== T16K5.150 – AT3g49800/T16K5_150, Arabidopsis thaliana ==

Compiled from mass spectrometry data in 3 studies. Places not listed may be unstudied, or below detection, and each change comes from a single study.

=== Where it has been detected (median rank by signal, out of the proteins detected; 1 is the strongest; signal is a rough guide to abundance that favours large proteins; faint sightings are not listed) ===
- whole plant: no. 4500 of 10000 (1 study)
- seedling: no. 4600 of 6800 (1 study)

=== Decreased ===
- seeds of Arabidopsis thaliana accession Cvi-0 vs seeds of Arabidopsis thaliana accession Col-0 | Cvi-0 vs Col-0, imbibed seeds, monosomal fraction | 6.3x (n=3)